## APY3 (Probable apyrase 3), Oryza sativa [Q2QYE1]

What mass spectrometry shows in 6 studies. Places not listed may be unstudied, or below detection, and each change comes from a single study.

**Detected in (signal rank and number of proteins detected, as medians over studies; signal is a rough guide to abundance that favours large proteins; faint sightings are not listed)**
* leaf: no. 590 of 6800 (4 studies, 420 to 1400)
* shoot (Oryza sativa with Rhizoctonia solani): no. 750 of 4300 (1 study)
* shoot: no. 760 of 4300 (1 study)
* leaf (Oryza sativa with Magnaporthe oryzae): no. 860 of 2300 (1 study)
* seedling: no. 2600 of 4200 (1 study)
* seed: no. 3900 of 6000 (1 study)

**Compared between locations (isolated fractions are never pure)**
* Oryza sativa; seed vs leaf: 14× lower (n=3)